RPN9 (26S proteasome regulatory subunit RPN9), Saccharomyces cerevisiae [Q04062]

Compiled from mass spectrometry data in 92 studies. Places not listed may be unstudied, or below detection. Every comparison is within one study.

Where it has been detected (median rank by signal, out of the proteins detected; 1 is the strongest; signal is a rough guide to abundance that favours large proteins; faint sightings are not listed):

• meiotic cells: #400 of 2600 (1 study)
• cultured cells: #540 of 3000 (85 studies, middle half 440 to 700)
• colonies: #880 of 2500 (1 study)

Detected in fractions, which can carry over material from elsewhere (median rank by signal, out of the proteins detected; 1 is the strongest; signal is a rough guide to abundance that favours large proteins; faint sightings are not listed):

• cultured cells, soluble fraction: #380 of 2200 (2 studies, 180 to 570)
• cultured cells, cytosol: #490 of 2600 (1 study)
• cultured cells, crude membranes: #580 of 3500 (1 study)
• cultured cells, chromatin: #730 of 4300 (2 studies, 710 to 740)
• cultured cells, nucleus: #700 of 3300 (1 study)
• cultured cells, ribosomes: #540 of 1900 (1 study)
• cultured cells, insoluble fraction: #700 of 3000 (2 studies, 520 to 870)
• cultured cells, mitochondria: #940 of 4100 (1 study)
• cultured cells, 1,000 g pellet: #960 of 3900 (1 study)

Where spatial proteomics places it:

• proteasome: yeast cells

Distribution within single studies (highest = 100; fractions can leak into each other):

• fractions of cultured cells: whole 100, crude membranes 52, ER membranes, Rtn1 immunoisolation 20, carbonate-washed membranes 15
• fractions of cultured cells: cytosol 100, 1,000 g pellet 61, 3,000 g pellet 50, 6,000 g pellet 38, down to 78,000 g pellet 22

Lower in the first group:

• sucrose gradient fractions of formaldehyde-crosslinked cytoplasmic extracts from Saccharomyces cerevisiae BY4741 cells; 10 mM 3-AT (15 min) vs untreated, monosome fraction: 2.4x (n=4)

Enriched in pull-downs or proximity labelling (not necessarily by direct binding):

• GFP-trap pull-downs from Saccharomyces cerevisiae W303 cells; Mcm4-GFP pull-down vs untagged control, both untreated: 9x (n=4)
• GFP-trap pull-downs from Saccharomyces cerevisiae W303 cells; Mcm4-GFP pull-down vs untagged control, both with MMS: 4.4x (n=3)

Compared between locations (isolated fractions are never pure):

• Saccharomyces cerevisiae cells expressing Elo3 bait grown in SCD complete medium; Elo3-isolated ER membranes vs whole cell lysate: 4.7x lower (n=3)
• Saccharomyces cerevisiae cells expressing Rtn1 bait grown in SCD complete medium; Rtn1-isolated ER membranes vs whole cell lysate: 5x lower (n=3)